## Homo sapiens Prosaposin (PSAP) (entries 1 to 284 of 1422)

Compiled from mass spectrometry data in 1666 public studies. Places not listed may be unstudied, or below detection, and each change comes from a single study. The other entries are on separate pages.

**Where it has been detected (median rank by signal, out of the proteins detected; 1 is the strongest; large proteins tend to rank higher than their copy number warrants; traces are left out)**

• NCI-H660 cells; #16 of 9500 (1 study)
• iPSC-derived retinal pigment epithelium; #17 of 7600 (1 study)
• lung endothelial cells; #29 of 8500 (1 study)
• kidney endothelial cells; #32 of 8500 (1 study)
• skin-derived mast cells; #28 of 4100 (1 study)
• mature monocyte-derived dendritic cells (Homo sapiens with human herpesvirus 2); #32 of 3800 (1 study)
• brain endothelial cells; #48 of 8500 (1 study)
• cardiac endothelial cells; #49 of 8400 (1 study)
• liver endothelial cells; #57 of 8400 (1 study)
• monocyte-derived mature dendritic cells (Homo sapiens with Human alphaherpesvirus 1); #39 of 3900 (1 study)
• monocyte-derived mature dendritic cells (Homo sapiens with Human alphaherpesvirus 2); #41 of 3900 (1 study)
• blood outgrowth endothelial cells; #61 of 8300 (1 study)
• induced hepatocytes; #52 of 5900 (1 study)
• sweat; #22 of 920 (2 studies, 20 to 23)
• proximal tubular epithelial cells; #60 of 6400 (1 study)
• mature monocyte-derived dendritic cells (Homo sapiens with human herpesvirus 1); #47 of 3800 (1 study)
• testicular peritubular cells; #39 of 2600 (2 studies, 30 to 48)
• seminal plasma; #10 of 140 (1 study)
• monocyte-derived mature dendritic cells; #54 of 3900 (1 study)
• retinal pigment epithelium; #80 of 7100 (1 study)
• synovial fibroblasts; #62 of 4100 (2 studies, 43 to 80)
• mature monocyte-derived dendritic cells; #60 of 3800 (1 study)
• Burkitt lymphoma tumor; #69 of 4900 (1 study)
• stem cell-derived islets; #68 of 4700 (1 study)
• low-grade serous ovarian carcinoma cell lines; #75 of 5500 (1 study)
• ReN-derived astrocytes; #52 of 2300 (1 study)
• SGBS preadipocytes; #56 of 2600 (1 study)
• interventricular septum; #85 of 5400 (1 study)
• RMG-1 cells; #59 of 2500 (1 study)
• differentiated neurons; #67 of 3200 (1 study)
• monocyte-derived macrophages; #70 of 3400 (11 studies, middle half 38 to 150)
• granulosa cells; #76 of 4000 (4 studies, 21 to 740)
• urine; #32 of 700 (14 studies, middle half 12 to 110)
• occipital cortex; #77 of 3800 (1 study)
• gingival fibroblasts (Homo sapiens with Human alphaherpesvirus 1); #90 of 5200 (1 study)
• hepatic stellate cells; #100 of 6400 (1 study)
• aortic valve; #81 of 3800 (1 study)
• medulla-derived Silk-Ovarioids; #32 of 580 (1 study)
• iPSC-derived neural cells; #120 of 8300 (1 study)
• EBC-1 cells; #94 of 5000 (2 studies, 74 to 120)
• ARPE-19 cells; #110 of 6600 (2 studies, 76 to 140)
• HPAC cells; #67 of 2400 (3 studies, 65 to 180)
• temporal lobe; #84 of 3800 (1 study)
• lentoid bodies; #130 of 8700 (1 study)
• induced neurons; #110 of 5900 (5 studies, 30 to 500)
• iPSC-derived astrocytes (Homo sapiens with JC polyomavirus); #120 of 7600 (1 study)
• cortex-derived Silk-Ovarioids; #35 of 580 (1 study)
• iPSC-derived podocytes; #87 of 3400 (1 study)
• parietal cortex; #91 of 3700 (1 study)
• adipose tissue mast cells; #82 of 3000 (1 study)
• Panc-1 cells; #110 of 5300 (9 studies, middle half 62 to 140)
• cerebellar cortex; #59 of 1500 (1 study)
• fibroblasts (Homo sapiens with Human betaherpesvirus 5); #130 of 6900 (1 study)
• intestinal epithelial cell monolayers; #120 of 5500 (1 study)
• feces; #40 of 610 (1 study)
• skin mast cells; #88 of 2900 (1 study)
• DKFZ-BT66 cells; #120 of 5700 (1 study)
• TEX cells; #140 of 6800 (1 study)
• semen; #58 of 1300 (2 studies, 22 to 95)
• monocyte-derived dendritic cells; #77 of 2100 (1 study)
• lung adenocarcinoma cells; #130 of 5600 (3 studies, 86 to 160)
• SNU-C5 cells; #150 of 8000 (1 study)
• kidney tubular epithelial cells; #160 of 9200 (1 study)
• coronary artery endothelial cells; #110 of 3900 (4 studies, 100 to 200)
• aortic endothelial cells; #150 of 6100 (2 studies, 45 to 260)
• differentiated neural progenitor cells; #150 of 5900 (1 study)
• endothelial colony forming cells; #180 of 8300 (1 study)
• tumor-associated macrophages; #130 of 4700 (2 studies, 27 to 240)
• circulating osteoprogenitor cells; #100 of 2900 (1 study)
• cortical neurons; #92 of 2200 (1 study)
• pancreatic duct-like organoids; #140 of 5200 (2 studies, 140 to 150)
• SNU-C5 cells (Homo sapiens with Escherichia coli); #200 of 9100 (1 study)
• vertebra; #160 of 5700 (1 study)
• hTERT RPE-1 cells; #180 of 7100 (3 studies, 91 to 390)
• iPSC-derived dopaminergic neurons; #200 of 8800 (1 study)
• SK-OV-3 cells; #120 of 3400 (6 studies, 81 to 2300)
• pancreatic tumor; #150 of 5100 (4 studies, 77 to 430)
• THP-1 macrophages; #150 of 4800 (11 studies, middle half 100 to 440)
• head and neck squamous cell carcinoma tumor; #200 of 9200 (1 study)
• HD-MB03 cells; #140 of 4300 (2 studies, 73 to 210)
• dorsolateral prefrontal cortex; #120 of 2800 (1 study)
• medulla oblongata; #120 of 2900 (1 study)
• LGG275 astrocytoma cells; #160 of 5300 (1 study)
• H460 cells; #160 of 4800 (2 studies, 70 to 240)
• iPSC-derived neuronal cells; #200 of 7600 (1 study)
• alveolar type 2 epithelial cells; #120 of 2600 (1 study)
• N/TERT-1 keratinocytes; #200 of 6900 (1 study)
• myospheres; #120 of 2500 (1 study)
• bone marrow plasma cells; #170 of 4900 (2 studies, 130 to 220)
• KMS-34 cells; #170 of 4700 (1 study)
• iPSC-derived midbrain dopaminergic neurons; #210 of 6800 (2 studies, 20 to 410)
• tear fluid and conjunctival cells; #86 of 1100 (1 study)
• PANC-1 and stellate cell co-culture; #120 of 2200 (1 study)
• OPM-2 cells; #240 of 8100 (1 study)
• neural stem cell spheroids; #140 of 2600 (1 study)
• skeletal muscle myotubes; #160 of 3400 (2 studies, 150 to 170)
• BJ fibroblasts; #140 of 2500 (1 study)
• neural progenitor cells; #210 of 5700 (5 studies, 120 to 700)
• internal thoracic artery endothelial cells; #150 of 3000 (1 study)
• synovial membrane; #230 of 7000 (1 study)
• aortic smooth muscle cells; #200 of 5300 (1 study)
• aqueous humor; #79 of 740 (6 studies, 43 to 250)
• DKFZ-BT40 cells; #220 of 5600 (1 study)
• enteroids; #230 of 6300 (1 study)
• ovarian clear cell carcinoma cells; #230 of 6100 (1 study)
• left ventricle; #210 of 5000 (5 studies, 92 to 1600)
• OCI-Ly1 cells; #260 of 7900 (1 study)
• LP-1 cells; #270 of 8100 (1 study)
• cultured cancer cells; #280 of 8300 (1 study)
• VL-17A cells; #240 of 6100 (1 study)
• tear fluid; #140 of 2100 (8 studies, middle half 120 to 220)
• Flp-In 293 cells; #270 of 7700 (1 study)
• HCA2 fibroblasts; #140 of 2000 (1 study)
• SNU-423 cells; #260 of 6600 (1 study)
• acute myeloid leukemia cells; #210 of 4300 (1 study)
• SCC-25 cells; #180 of 3300 (1 study)
• placenta; #130 of 1600 (3 studies, 100 to 440)
• HepaRG cells; #150 of 2200 (3 studies, 55 to 280)
• RCC4 cells; #250 of 6300 (1 study)
• liver sinusoidal endothelial cells; #260 of 6800 (1 study)
• 3D intestinal model; #100 of 1100 (1 study)
• cerebrospinal fluid; #87 of 740 (30 studies, middle half 68 to 160)
• MDA-MB-436 cells; #130 of 1600 (1 study)
• sputum; #120 of 1400 (4 studies, 90 to 200)
• HFF-1 cells (Homo sapiens with Human betaherpesvirus 5); #230 of 5100 (1 study)
• macrophages; #200 of 3600 (2 studies, 160 to 230)
• ovary; #200 of 3600 (2 studies, 170 to 220)
• myocardium; #170 of 2800 (1 study)
• Kasumi-1 cells; #220 of 4500 (3 studies, 160 to 480)
• BEAS-2B cells; #240 of 5100 (2 studies, 120 to 360)
• C1R cells; #160 of 2200 (1 study)
• neurons; #250 of 5800 (1 study)
• iPSC-derived microglia; #230 of 4800 (4 studies, 12 to 950)
• Caki-1 cells; #160 of 2200 (3 studies, 83 to 340)
• 2102Ep cells; #190 of 3200 (1 study)
• high-grade glioma; #200 of 3500 (2 studies, 120 to 280)
• hESC-derived organoids; #290 of 7200 (1 study)
• intestine; #160 of 2200 (1 study)
• valve interstitial cells; #300 of 7600 (1 study)
• U-87 MG cells; #250 of 5200 (4 studies, 56 to 1300)
• bone marrow mesenchymal stromal cells; #240 of 4800 (2 studies, 61 to 420)
• MCF7 and T47D cells; #300 of 7400 (1 study)
• H4 cells; #250 of 5100 (1 study)
• HFFF-TERT fibroblasts (Homo sapiens with Human betaherpesvirus 5); #300 of 7000 (2 studies, 220 to 370)
• SF188 cells; #190 of 2800 (1 study)
• cervical squamous cell carcinoma cells; #280 of 6300 (1 study)
• carotid artery; #120 of 1200 (2 studies, 93 to 160)
• umbilical vein endothelial cells; #230 of 4100 (6 studies, 140 to 1100)
• vitreous humor; #88 of 600 (4 studies, 39 to 200)
• dermal interstitial fluid; #130 of 1300 (1 study)
• A549-hACE2 cells; #300 of 6700 (1 study)
• HPB-ALL cells; #210 of 3200 (1 study)
• melanoma; #320 of 7300 (3 studies, 36 to 660)
• intrahepatic cholangiocarcinoma cell lines; #190 of 2700 (1 study)
• double-positive cells; #280 of 5800 (1 study)
• menstrual blood-derived mesenchymal stem cells; #130 of 1300 (1 study)
• low-density neutrophils; #210 of 3200 (1 study)
• liver spheroids; #230 of 3700 (2 studies, 84 to 370)
• blood neutrophils; #240 of 3900 (8 studies, middle half 140 to 1200)
• HMC3 cells; #340 of 8100 (2 studies, 190 to 490)
• brain; #250 of 4500 (4 studies, 82 to 610)
• pelvis; #280 of 5400 (1 study)
• neural stem cells; #350 of 8400 (2 studies, 160 to 540)
• EA.hy926 cells; #340 of 7900 (2 studies, 300 to 380)
• U251 cells; #280 of 5400 (3 studies, 80 to 930)
• limbal epithelial stem cells; #250 of 4100 (1 study)
• cerebral cortex; #290 of 5500 (5 studies, 98 to 470)
• endothelial cells; #200 of 2700 (2 studies, 140 to 260)
• gastric cancer cell lines; #340 of 7500 (1 study)
• 786-O cells; #160 of 1600 (3 studies, 160 to 180)
• frontal cortex; #230 of 3500 (6 studies, 24 to 570)
• pancreatic islets; #270 of 4700 (3 studies, 34 to 580)
• CFPAC-1 cells; #190 of 2200 (2 studies, 160 to 210)
• ocular surface; #160 of 1600 (1 study)
• AGS cells; #290 of 5300 (3 studies, 250 to 930)
• NB4 cells; #280 of 4900 (2 studies, 72 to 490)
• differentiated SH-SY5Y cells; #150 of 1300 (1 study)
• Capan-2 cells; #200 of 2400 (3 studies, 100 to 390)
• pancreatic cancer cell lines; #240 of 3500 (1 study)
• AsPC-1 cells; #260 of 4000 (3 studies, 87 to 660)
• KGN cells; #260 of 4100 (3 studies, 96 to 790)
• RH36 cells; #270 of 4300 (1 study)
• dental calculus; #28 of 46 (1 study)
• pluripotent stem cells; #310 of 5600 (1 study)
• KARPAS-45 cells; #240 of 3400 (1 study)
• fibroblasts (Homo sapiens with Murine respirovirus); #360 of 7300 (1 study)
• iPSC-derived neural stem cells (Homo sapiens with Dengue virus); #160 of 1500 (1 study)
• paraganglioma; #240 of 3500 (1 study)
• skull; #270 of 4200 (2 studies, 190 to 350)
• SET-2 cells; #320 of 5900 (1 study)
• OKF6/TERT1 cells; #270 of 4100 (1 study)
• breast tumor; #260 of 3700 (6 studies, 92 to 1100)
• cardiac microtissue; #240 of 3300 (1 study)
• H1944 cells; #220 of 2700 (1 study)
• NCI-H929 cells; #390 of 8500 (1 study)
• brown adipocytes; #240 of 3100 (1 study)
• SW1710 cells; #220 of 2500 (1 study)
• breast milk; #93 of 460 (1 study)
• adrenal gland; #350 of 6300 (3 studies, 94 to 570)
• A375R cells; #330 of 5600 (1 study)
• peripheral blood leukemia cells; #330 of 5600 (3 studies, 210 to 340)
• white matter; #220 of 2600 (5 studies, 180 to 480)
• HSC-6 cells; #250 of 3200 (1 study)
• Huh-7 Lunet cells; #230 of 2700 (1 study)
• bone marrow mesenchymal progenitor cells; #260 of 3500 (1 study)
• iPSC-derived macrophages; #300 of 4500 (4 studies, 5 to 950)
• Panc 10.05 cells; #330 of 5500 (1 study)
• peripheral blood AML blasts; #330 of 5500 (1 study)
• Tig120 fibroblasts; #260 of 3500 (1 study)
• heart left ventricle; #250 of 3100 (5 studies, 150 to 470)
• mesangial cells; #370 of 6800 (1 study)
• PL45 cells; #230 of 2500 (1 study)
• dental calculus (microbial community with Homo sapiens); #46 of 100 (1 study)
• prostate cancer cells; #310 of 4500 (4 studies, 200 to 4700)
• tumor interstitial fluid; #220 of 2200 (1 study)
• lymph node perfusate; #180 of 1500 (1 study)
• RPMI-8226 cells; #330 of 4900 (3 studies, 320 to 410)
• left atrium; #340 of 5300 (1 study)
• telencephalic organoids; #360 of 5900 (1 study)
• ovarian tumor; #410 of 7300 (3 studies, 51 to 620)
• HCCLM3 cells; #370 of 5800 (1 study)
• luminal progenitor cells; #370 of 5800 (1 study)
• LS180 cells; #500 of 11000 (1 study)
• dentate gyrus; #340 of 4900 (1 study)
• Hs 766T cells; #240 of 2400 (2 studies, 180 to 290)
• thoracic aorta; #400 of 6800 (1 study)
• ACHN cells; #290 of 3400 (1 study)
• SUP-T1 cells; #260 of 2700 (2 studies, 96 to 420)
• MKL-1 cells (Homo sapiens with Merkel cell polyomavirus); #310 of 3900 (1 study)
• amnion; #230 of 2100 (1 study)
• SKOV3-IP1 cells; #390 of 6300 (1 study)
• COR-L24 cells; #460 of 8500 (1 study)
• Calu-3 cells; #430 of 7400 (2 studies, 190 to 670)
• iPSC-derived midbrain progenitor cells; #410 of 6700 (1 study)
• A-498 cells; #370 of 5300 (2 studies, 240 to 490)
• ALL-SIL cells; #290 of 3300 (1 study)
• TT cells; #450 of 8100 (1 study)
• H1975 cells; #280 of 3000 (1 study)
• prostate; #260 of 2500 (4 studies, 200 to 660)
• subcutaneous adipose tissue; #290 of 3100 (4 studies, 140 to 1100)
• induced pluripotent stem cells; #440 of 7200 (19 studies, middle half 270 to 1300)
• neutrophils; #280 of 2900 (5 studies, 89 to 740)
• pancreatic stellate cells; #270 of 2600 (2 studies, 240 to 290)
• hippocampus; #340 of 4100 (3 studies, 260 to 780)
• pleura; #390 of 5500 (1 study)
• C3A cells; #310 of 3400 (1 study)
• BeWo b30 cells; #330 of 4000 (1 study)
• lung airway cells; #200 of 1500 (1 study)
• SK-MEL-2 cells; #470 of 8000 (1 study)
• bone marrow leukemic blasts; #250 of 2200 (1 study)
• SK-MEL-28 cells; #440 of 7000 (2 studies, 190 to 700)
• brainstem; #340 of 4000 (1 study)
• 3D intestinal model (Homo sapiens with Entamoeba histolytica); #190 of 1200 (1 study)
• Ewing sarcoma cells; #450 of 7300 (1 study)
• SK-N-SH cells (Homo sapiens with Severe acute respiratory syndrome coronavirus 2); #360 of 4600 (1 study)
• leukocytes; #160 of 880 (1 study)
• HEL cells; #400 of 5500 (1 study)
• HFF-1 cells (Homo sapiens with Monkeypox virus); #290 of 3000 (1 study)
• iris; #280 of 2800 (1 study)
• H1792 cells; #290 of 2900 (1 study)
• RPTEC/TERT1 cells; #310 of 3300 (2 studies, 140 to 480)
• colorectal tumor; #340 of 4000 (5 studies, 170 to 1300)
• ECRF24 cells; #310 of 3300 (1 study)
• ascending colon; #260 of 2300 (1 study)
• JJN-3 cells; #500 of 8400 (1 study)
• prefrontal cortex; #380 of 5000 (2 studies, 200 to 570)
• SUM159PT cells; #410 of 5600 (5 studies, 230 to 2800)
• MelJuSo cells; #390 of 5000 (2 studies, 230 to 550)
• carotid atherosclerotic plaque; #300 of 3000 (2 studies, 57 to 540)
• Mast97 cells; #510 of 8700 (1 study)
• THP-1 cells (Homo sapiens with Semliki Forest virus); #380 of 4900 (1 study)
• epiretinal membrane; #190 of 1200 (1 study)
• stool; #110 of 370 (1 study)
• HFFF2 cells; #450 of 6700 (1 study)
• cerebral organoids; #410 of 5400 (9 studies, middle half 140 to 520)
• nasal mucosa; #270 of 2400 (2 studies, 250 to 300)
• KCNR cells; #520 of 8700 (1 study)
• heart; #290 of 2800 (5 studies, 99 to 1100)
• SK-BR-3 cells; #420 of 5600 (3 studies, 72 to 2700)
• fibroblasts; #460 of 6800 (5 studies, 250 to 1200)
• leukemic stem/progenitor cells; #500 of 7800 (1 study)
• HSMM-C3 cells; #360 of 4100 (1 study)
• vertebra bone marrow; #420 of 5400 (1 study)
• mesenchymal stem cells; #400 of 4800 (4 studies, 140 to 1700)